# Homo sapiens E3 ubiquitin/ISG15 ligase TRIM25 (TRIM25) (entries 1 to 262 of 1049)

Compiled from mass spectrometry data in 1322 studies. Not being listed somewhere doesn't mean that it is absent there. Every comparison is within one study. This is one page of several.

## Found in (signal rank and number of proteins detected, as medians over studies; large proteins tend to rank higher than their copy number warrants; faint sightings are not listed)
K029A cells  #79 of 6600 (1 study)
internal thoracic artery endothelial cells  #160 of 3000 (1 study)
OCI-Ly1 cells  #280 of 7900 (1 study)
TIG-3 cells  #250 of 6700 (1 study)
endothelial cells  #210 of 4300 (1 study)
urothelial cells (Homo sapiens with BK polyomavirus)  #320 of 7500 (1 study)
urothelial cells  #330 of 7500 (1 study)
1321N1 cells  #450 of 11000 (1 study)
HCCLM3 cells  #330 of 5800 (1 study)
RC-K8 cells  #430 of 7800 (1 study)
Panc 10.05 cells  #370 of 5500 (1 study)
LS180 cells  #520 of 11000 (1 study)
patient-derived tumoroids  #420 of 6600 (1 study)
mammary epithelial and breast cancer cell lines  #340 of 4300 (1 study)
renal proximal tubular epithelial cells  #460 of 7500 (1 study)
renal proximal tubular epithelial cells (Homo sapiens with BK polyomavirus)  #460 of 7500 (1 study)
SW1990 cells  #450 of 7000 (1 study)
low-grade serous ovarian carcinoma cell lines  #410 of 5500 (1 study)
SCaBER cells  #410 of 5400 (1 study)
osteoblasts  #470 of 7100 (1 study)
low-grade serous ovarian cancer cells  #330 of 3400 (1 study)
THP-1 cells (Homo sapiens with Mycobacterium marinum)  #320 of 3100 (1 study)
MCF7 and T47D cells  #500 of 7400 (1 study)
giant cell tumor of bone cells  #490 of 7000 (1 study)
cancer cell lines  #490 of 6900 (2 studies, 370 to 610)
PSN1 cells  #550 of 8900 (1 study)
osteosarcoma cells  #500 of 7100 (1 study)
LM2 cells  #520 of 7400 (1 study)
kidney tubular epithelial cells  #580 of 9200 (1 study)
MDA-MB-231-LM2 cells  #450 of 5600 (1 study)
HaCaT cells (Homo sapiens with Human alphaherpesvirus 1)  #460 of 5800 (1 study)
cervical squamous cell carcinoma cells  #500 of 6300 (1 study)
LS1034 cells  #570 of 7900 (1 study)
SW480 and SW620 cells  #390 of 3700 (1 study)
EA.hy926 cells  #580 of 7900 (2 studies, 510 to 650)
bone marrow-derived mesenchymal stromal cells  #170 of 650 (1 study)
HFFF2 cells  #550 of 6700 (1 study)
SNU-423 cells  #540 of 6600 (1 study)
luminal progenitor cells  #510 of 5800 (1 study)
SCC13 cells  #450 of 4400 (1 study)
LM3 cells  #500 of 5300 (1 study)
HMy2.C1R cells  #610 of 7700 (1 study)
HPNE cells  #500 of 4900 (1 study)
CD34+ hematopoietic stem/progenitor cells  #600 of 7000 (1 study)
SNU-C5 cells (Homo sapiens with Escherichia coli)  #690 of 9100 (1 study)
organotypic epidermis  #600 of 6700 (1 study)
fibroblasts (Homo sapiens with human cytomegalovirus)  #600 of 6600 (1 study)
EOL-1 cells  #570 of 5900 (1 study)
OCI-AML5 cells  #570 of 5900 (1 study)
H4 cells  #530 of 5100 (1 study)
RS4;11 cells  #570 of 5800 (1 study)
epithelial cells  #400 of 2900 (1 study)
D283 Med cells  #730 of 9600 (1 study)
HFF-1 cells (Homo sapiens with Human betaherpesvirus 5)  #530 of 5100 (1 study)
PC-3 cells  #580 of 5800 (10 studies, middle half 500 to 680)
CHP-212 cells  #330 of 1900 (1 study)
SKOV3-IP1 cells  #610 of 6300 (1 study)
liver sinusoidal endothelial cells  #630 of 6800 (1 study)
MEL202 R625G-DEG cells  #690 of 7900 (1 study)
lymphoblastoid cells  #470 of 3600 (2 studies, 390 to 550)
BJ fibroblasts  #390 of 2500 (1 study)
cultured breast cell line  #660 of 6900 (1 study)
A-498 cells  #580 of 5300 (2 studies, 450 to 700)
urothelial tumoroids  #490 of 3800 (1 study)
OCI-AML2 cells  #580 of 5200 (2 studies, 550 to 610)
GSC456 glioblastoma stem cells  #670 of 7000 (1 study)
PLB-985 cells  #620 of 5900 (1 study)
SNU-C5 cells  #720 of 8000 (1 study)
pericytes  #650 of 6500 (1 study)
KG-1 cells  #630 of 6000 (1 study)
meibomian gland carcinoma cells  #500 of 3800 (1 study)
KG-1a cells  #630 of 6000 (1 study)
HFFF-TERT fibroblasts (Homo sapiens with human cytomegalovirus)  #620 of 5800 (1 study)
H441 cells  #710 of 7600 (3 studies, 550 to 1100)
OKF6/TERT1 cells  #530 of 4100 (1 study)
MFM223 and MDA-MB-231 cells  #700 of 6900 (1 study)
NCI-H1568 cells  #710 of 7200 (1 study)
MNT-1 cells  #640 of 5800 (2 studies, 350 to 940)
N/TERT keratinocytes  #580 of 4700 (1 study)
MRC-5 cells (Homo sapiens with Simian adenovirus Y25 with Severe acute respiratory syndrome coronavirus 2)  #660 of 5900 (1 study)
AsPC-1 cells  #550 of 4000 (3 studies, 460 to 830)
OVCAR-3 cells  #740 of 7300 (3 studies, 560 to 1800)
synovial fibroblasts  #670 of 6000 (1 study)
THP-1 cells (Homo sapiens with Semliki Forest virus)  #610 of 4900 (1 study)
JeKo-1 cells  #650 of 5500 (1 study)
OECM-1 cells  #720 of 6700 (1 study)
NALM-6 cells  #790 of 8100 (1 study)
RPMI-8226 cells  #610 of 4900 (3 studies, 380 to 1300)
HCT116 cells  #630 of 5100 (34 studies, middle half 530 to 770)
skeletal muscle myotubes  #520 of 3400 (2 studies, 190 to 850)
colon cancer cells  #700 of 6100 (1 study)
synovial membrane  #750 of 7000 (1 study)
A431/CCKBR cells  #540 of 3500 (1 study)
ML-2 cells  #690 of 5800 (1 study)
PNT1A cells  #660 of 5300 (1 study)
PC-3 and PC-3M cells  #470 of 2600 (1 study)
A549 cells (Homo sapiens with Simian adenovirus Y25 with Severe acute respiratory syndrome coronavirus 2)  #730 of 6400 (1 study)
monocytes (Homo sapiens with Zika virus)  #490 of 2800 (1 study)
MCF-7 cells  #590 of 4200 (37 studies, middle half 430 to 840)
A549 cells (Homo sapiens with Influenza B virus)  #670 of 5300 (1 study)
HFFF2 cells (Homo sapiens with Human betaherpesvirus 5)  #760 of 6800 (1 study)
Ewing sarcoma xenograft tumors (Homo sapiens with Mus musculus)  #690 of 5600 (1 study)
Mono-Mac-6 cells  #720 of 6000 (1 study)
colorectal cancer organoids  #730 of 6200 (3 studies, 710 to 970)
GP2d cells  #730 of 6200 (1 study)
MKN cells  #440 of 2200 (1 study)
AML blasts  #710 of 5800 (2 studies, 470 to 940)
microglia  #790 of 7200 (1 study)
HUVEC  #730 of 6000 (7 studies, 490 to 1300)
U1 cells (Homo sapiens with Human immunodeficiency virus 1)  #750 of 6400 (1 study)
T24 cells  #710 of 5700 (3 studies, 480 to 950)
EGI-1 cells  #720 of 5800 (1 study)
NCI-H929 cells  #870 of 8500 (1 study)
H292 cells  #390 of 1700 (1 study)
cultured cancer cells  #870 of 8300 (1 study)
metastatic pancreatic ductal adenocarcinoma tumor  #800 of 7000 (1 study)
hepatic stellate cells  #760 of 6400 (1 study)
HLE-B3 cells  #650 of 4600 (1 study)
GAMG cells  #810 of 7000 (2 studies, 730 to 880)
intestinal epithelial cell monolayers  #720 of 5500 (1 study)
A549 cells (Homo sapiens with Severe acute respiratory syndrome coronavirus 2)  #620 of 4100 (4 studies, 410 to 1300)
BxPC-3 cells  #560 of 3300 (3 studies, 550 to 830)
SGBS preadipocytes  #500 of 2600 (1 study)
CD34+ bone marrow cells  #630 of 4100 (1 study)
OE19 cells  #560 of 3200 (1 study)
gastric cancer cell lines  #850 of 7500 (1 study)
KM12 cells  #730 of 5500 (2 studies, 620 to 850)
dermal microvascular endothelial cells  #810 of 6700 (2 studies, 770 to 850)
placenta barrier model  #840 of 7000 (1 study)
SK-OV-3 cells  #660 of 4400 (4 studies, 540 to 880)
BT-20 cells  #780 of 6000 (2 studies, 450 to 1100)
Calu-3 cells (Homo sapiens with Severe acute respiratory syndrome coronavirus 2)  #860 of 7400 (4 studies, 370 to 1000)
PL-21 cells  #760 of 5700 (1 study)
bronchial epithelial cells (Homo sapiens with Severe acute respiratory syndrome-related coronavirus)  #740 of 5400 (1 study)
cancer-associated fibroblasts  #830 of 6700 (2 studies, 720 to 930)
RT-112 cells  #520 of 2600 (1 study)
mammary xenograft tumor (Homo sapiens with Mus musculus)  #920 of 8100 (1 study)
nasal epithelium ALI culture (Homo sapiens with Severe acute respiratory syndrome coronavirus 2)  #670 of 4300 (1 study)
TEX cells  #840 of 6800 (1 study)
OE33 cells  #690 of 4600 (2 studies, 630 to 750)
JHOC-5 cells  #850 of 6900 (2 studies, 740 to 960)
MRC-5 cells  #710 of 4700 (2 studies, 600 to 810)
colon organoids  #600 of 3300 (3 studies, 460 to 1100)
SD-1 cells  #780 of 5700 (1 study)
SW620 cells  #840 of 6500 (5 studies, 450 to 1200)
hTERT RPE-1 cells  #870 of 7100 (3 studies, 850 to 1200)
epidermis of skin equivalent  #630 of 3700 (1 study)
kidney endothelial cells  #960 of 8500 (1 study)
fibroblasts (Homo sapiens with Human betaherpesvirus 5)  #860 of 6900 (1 study)
ovarian tumor  #900 of 7300 (3 studies, 730 to 1500)
prostate cancer organoids  #880 of 7100 (1 study)
A549 cells  #820 of 6200 (31 studies, middle half 690 to 1100)
A375 cells  #790 of 5600 (16 studies, middle half 740 to 1100)
urothelial tumor cells  #640 of 3700 (1 study)
451Lu cells  #660 of 4000 (1 study)
tumor pericytes  #790 of 5600 (1 study)
A549-hACE2 cells  #870 of 6700 (1 study)
ME-1 cells  #810 of 5800 (1 study)
ACHN cells  #620 of 3400 (1 study)
MM.1S cells  #800 of 5600 (8 studies, middle half 680 to 880)
Tig120 fibroblasts  #630 of 3500 (1 study)
PL45 cells  #530 of 2500 (1 study)
MDA-MB-468 cells  #800 of 5600 (5 studies, 500 to 1400)
MV4-11 cells  #850 of 6300 (6 studies, 510 to 1000)
MDA-MB-231 cells  #700 of 4300 (36 studies, middle half 490 to 900)
HUVEC-CS cells  #830 of 5900 (1 study)
Kasumi-1 cells  #720 of 4500 (3 studies, 720 to 1500)
SW1463 cells  #1000 of 8600 (1 study)
NIH:OVCAR-3 cells  #760 of 4900 (1 study)
SKM-1 cells  #840 of 6000 (1 study)
Hs 578T cells  #810 of 5600 (2 studies, 690 to 940)
brain microvascular endothelial cells  #760 of 4900 (5 studies, 690 to 930)
bronchial epithelial cells (Homo sapiens with Severe acute respiratory syndrome coronavirus 2)  #800 of 5400 (1 study)
skin organoid epidermis  #920 of 7100 (1 study)
WI-38 cells  #550 of 2500 (1 study)
A549 cells (Homo sapiens with Influenza A virus)  #920 of 7100 (4 studies, 800 to 1600)
aortic smooth muscle cells  #800 of 5300 (1 study)
A549-hACE2 cells (Homo sapiens with Severe acute respiratory syndrome coronavirus 2)  #900 of 6700 (1 study)
cardiac endothelial cells  #1000 of 8400 (1 study)
SK-HEP-1 cells  #660 of 3600 (1 study)
H1299 cells  #940 of 7300 (3 studies, 790 to 1300)
AGS cells  #800 of 5300 (3 studies, 730 to 1300)
NCI-H1975 cells  #820 of 5500 (2 studies, 530 to 1100)
OV81.2 cells  #930 of 7200 (1 study)
Caco-2 cells (Homo sapiens with Severe acute respiratory syndrome coronavirus 2)  #790 of 5100 (4 studies, 690 to 850)
aortic endothelial cells  #870 of 6100 (2 studies, 520 to 1200)
BLM cells  #970 of 7700 (1 study)
cultured adipocytes  #860 of 6000 (1 study)
KMS-34 cells  #760 of 4700 (1 study)
LNCaP AI cells  #910 of 6700 (1 study)
pleura  #830 of 5500 (1 study)
T47D cells  #730 of 4300 (8 studies, middle half 480 to 850)
BT-474 cells  #860 of 5800 (4 studies, 520 to 1000)
HT-29 cells  #980 of 7500 (5 studies, 790 to 1300)
enteroids  #900 of 6300 (1 study)
HFFF-TERT fibroblasts  #940 of 6900 (2 studies)
colon mucosa  #690 of 3700 (4 studies, 530 to 850)
mesenchymal stem cells  #780 of 4800 (4 studies, 680 to 1400)
SW1710 cells  #570 of 2500 (1 study)
NB4 cells  #800 of 4900 (2 studies, 660 to 940)
UM-UC-3 cells  #730 of 4100 (2 studies, 520 to 950)
iPSC-derived retinal pigment epithelium  #990 of 7600 (1 study)
adipose tissue mast cells  #620 of 3000 (1 study)
dental pulp stem cells  #760 of 4400 (1 study)
SET-2 cells  #880 of 5900 (1 study)
KYSE-270 cells  #1100 of 8300 (1 study)
HPAF-II cells  #600 of 2700 (3 studies, 580 to 660)
HFFF-TERT fibroblasts (Homo sapiens with Human betaherpesvirus 5)  #970 of 7000 (2 studies, 940 to 1000)
MCF7-TR cells  #420 of 1300 (1 study)
SU.86.86 cells  #1000 of 7900 (1 study)
SUM159PT cells  #870 of 5600 (5 studies, 580 to 1000)
SW480 cells  #950 of 6700 (8 studies, middle half 830 to 1300)
ECRF24 cells  #670 of 3300 (1 study)
JJN-3 cells  #1100 of 8400 (1 study)
HT-1080 cells  #840 of 5000 (5 studies, 640 to 930)
dermal lymphatic endothelial cells  #800 of 4600 (1 study)
OSU-CLL cells  #340 of 840 (1 study)
NCI-H660 cells  #1200 of 9500 (1 study)
SCC61 cells  #680 of 3300 (1 study)
MM6 cells  #920 of 5900 (1 study)
lung endothelial cells  #1100 of 8500 (1 study)
iris  #630 of 2800 (1 study)
pericytes (Homo sapiens with Severe acute respiratory syndrome coronavirus 2)  #970 of 6500 (1 study)
SW48 cells  #700 of 3400 (1 study)
Merkel cell carcinoma xenograft tumor (Homo sapiens with Mus musculus)  #1200 of 11000 (1 study)
DKFZ-BT40 cells  #910 of 5600 (1 study)
brain endothelial cells  #1100 of 8500 (1 study)
pericytes (Homo sapiens with Human immunodeficiency virus 1 with Severe acute respiratory syndrome coronavirus 2)  #970 of 6500 (1 study)
Ishikawa cells  #890 of 5400 (2 studies, 690 to 1100)
OCI-AML3 cells  #800 of 4300 (3 studies, 370 to 1200)
lymphoma cell lines  #1200 of 9100 (1 study)
iPSC-derived astrocytes (Homo sapiens with JC polyomavirus)  #1100 of 7600 (1 study)
MOLT-16 cells  #710 of 3400 (1 study)
skin-derived mast cells  #780 of 4100 (1 study)
choroid plexus organoids  #970 of 6300 (1 study)
skin mast cells  #660 of 2900 (1 study)
testis  #930 of 5700 (1 study)
blood outgrowth endothelial cells  #1100 of 8300 (1 study)
CFPAC-1 cells  #580 of 2200 (2 studies, 500 to 650)
melanoma  #1100 of 7300 (3 studies, 870 to 1900)
limbal epithelial stem cells  #790 of 4100 (1 study)
gingival fibroblasts (Homo sapiens with Human alphaherpesvirus 1)  #890 of 5200 (1 study)
endothelial colony forming cells  #1100 of 8300 (1 study)
THP-1 cells  #830 of 4400 (19 studies, middle half 490 to 1200)
QH cells  #740 of 3500 (1 study)
H226 cells  #700 of 3100 (1 study)
OVCAR-8 cells  #970 of 6000 (3 studies, 450 to 2000)
nasal epithelium ALI culture  #820 of 4300 (1 study)
ARPE-19 cells  #1000 of 6600 (2 studies, 860 to 1200)
A431 cells  #980 of 6200 (4 studies, 700 to 1600)
MIA PaCa-2 cells  #900 of 5100 (13 studies, middle half 630 to 1200)
HFFF-TERT fibroblasts (Homo sapiens with Vaccinia virus)  #1000 of 6900 (2 studies, 970 to 1100)
SK-N-SH cells (Homo sapiens with Severe acute respiratory syndrome coronavirus 2)  #860 of 4600 (1 study)
SeAx cells  #740 of 3500 (1 study)
ovarian clear cell carcinoma cells  #990 of 6100 (1 study)
HaCaT cells  #640 of 2500 (9 studies, middle half 600 to 680)
C3A cells  #750 of 3400 (1 study)
bronchoalveolar lavage fluid  #870 of 4600 (1 study)
Hep3B2.1-7 cells  #1000 of 6600 (1 study)
valve interstitial cells  #1100 of 7600 (1 study)
Calu-3 cells  #1100 of 7400 (2 studies, 860 to 1400)
1BR3-hTERT cells  #1100 of 7400 (1 study)